# cad Multifunctional protein CAD in Danio rerio [U3JAV8]

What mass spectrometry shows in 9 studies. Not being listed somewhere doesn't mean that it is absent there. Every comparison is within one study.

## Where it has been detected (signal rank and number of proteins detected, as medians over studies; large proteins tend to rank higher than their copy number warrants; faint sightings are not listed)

  PAC2 cells  no. 380 of 6400 (1 study)
  sperm  no. 640 of 4700 (1 study)
  larva  no. 460 of 1300 (1 study)
  embryo  no. 910 of 3800 (3 studies, 210 to 1100)
  liver  no. 1400 of 5200 (1 study)
  larval trunk  no. 1500 of 5700 (1 study)
  atrium  no. 1700 of 5300 (1 study)
  ventricle  no. 2200 of 5000 (1 study)

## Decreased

  deyolked whole zebrafish larvae | eif2b3 knockout vs wild type | 2.2× (n=3)
  zebrafish PAC2 embryonic cell line cultured cells | day 14 (stationary phase) vs day 8 (exponential phase) | 1.7× (n=4)
  zebrafish PAC2 embryonic cell line cultured cells | day 18 (early stationary phase) vs day 7 (mid-exponential phase) | 1.6× (n=3)